## Polar metabolites in Prochlorococcus MED4 cultures 48 h after high-dose P-SSP7 infection versus uninfected cultures

Non-axenic Prochlorococcus MED4 cultures were inoculated with the T7-like cyanophage P-SSP7 at about 0.7 phage per host cell and compared with uninfected cultures after 48 h. Polar metabolites from filtered cells were measured by HILIC LC-MS in negative mode. By this time a lytic infection at high phage dose has had time to run through several replication cycles.

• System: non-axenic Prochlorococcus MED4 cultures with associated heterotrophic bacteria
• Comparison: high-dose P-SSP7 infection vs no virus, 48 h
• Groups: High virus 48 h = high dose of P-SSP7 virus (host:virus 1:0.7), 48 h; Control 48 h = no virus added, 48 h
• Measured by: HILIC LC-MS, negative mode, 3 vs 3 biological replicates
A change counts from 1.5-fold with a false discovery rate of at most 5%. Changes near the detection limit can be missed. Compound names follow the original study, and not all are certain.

Of 13 compounds tested, none was higher and 3 lower in “High virus 48 h” than in “Control 48 h”.

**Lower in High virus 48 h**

| Name | Fold | Replicates agreeing | q |
| --- | --- | --- | --- |
| N-Acetylglutamic acid | 18x | 3/3 | 0.002 |
| UDP-N-acetylglucosamine | 18x | 3/3 | 0.002 |
| AMP | 9.2x | 3/3 | 0.04 |

N-acetylglutamic acid, UDP-N-acetylglucosamine and AMP are strongly reduced in infected cultures. By 48 h many host cells have likely lysed, so the remaining material includes a larger share of the heterotrophic bacteria.